# At1g02870 (Nucleolar protein 16) in Arabidopsis thaliana

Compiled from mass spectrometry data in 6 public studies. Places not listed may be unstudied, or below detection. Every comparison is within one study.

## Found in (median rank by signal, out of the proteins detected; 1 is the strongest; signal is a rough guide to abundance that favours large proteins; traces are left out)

• mature pollen; rank 1200 of 3700 (1 study)
• seedling; rank 3000 of 5800 (1 study)
• cell suspension culture; rank 3100 of 4800 (1 study)

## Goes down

• light-grown vs dark-grown, in Arabidopsis thaliana cell suspension cultures: 2.4× (n=4)
• nitrogen starvation vs control with nitrogen, in Arabidopsis thaliana Col-0 plants: 3.6× (n=4)
• nitrogen starvation vs control with nitrogen, in atg5 knockout, in Arabidopsis thaliana plants: quantified only in atg5 control (n=4)

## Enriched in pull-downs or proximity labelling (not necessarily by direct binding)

• SPL-GFP anti-GFP pull-down vs input, in anti-GFP pull-downs from nuclear extracts of induced inflorescences of Arabidopsis thaliana pSPL:SPL-GFP pAP1:AP1-GR ap1 cal plants at 9 days after induction vs nuclear extracts of induced inflorescences of Arabidopsis thaliana pSPL:SPL-GFP pAP1:AP1-GR ap1 cal plants at 9 days after induction: 4.4× (n=4)

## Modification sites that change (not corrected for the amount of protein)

• S108 and/or S110 phosphorylation (AT1G02870): phosphate vs phosphate-starved, in Arabidopsis thaliana suspension cell cultures: 2.5× higher (n=4)
• S108 and/or S110 phosphorylation (AT1G02870): phosphite vs phosphate-starved, in Arabidopsis thaliana suspension cell cultures: 3.2× higher (n=3)